== MPBQ/MBSQ family SAM-binding methyltransferase profile domain-containing protein (LOC100284931), Zea mays [A0A804LRW1] ==

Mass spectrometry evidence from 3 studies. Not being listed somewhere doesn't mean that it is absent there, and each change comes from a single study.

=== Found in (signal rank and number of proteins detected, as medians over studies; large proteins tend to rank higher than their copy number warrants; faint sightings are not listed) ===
  leaf	#520 of 1500 (3 studies, 120 to 530)

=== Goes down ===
  PEG osmotic stress vs control in tolerant line — leaves of popcorn maize seedlings of the osmotic-tolerant inbred line 1824-2 — 3.2x (n=3)
  PEG osmotic stress vs control in sensitive line — leaves of popcorn maize seedlings of the osmotic-sensitive inbred line 1877-3 — 2.4x (n=3)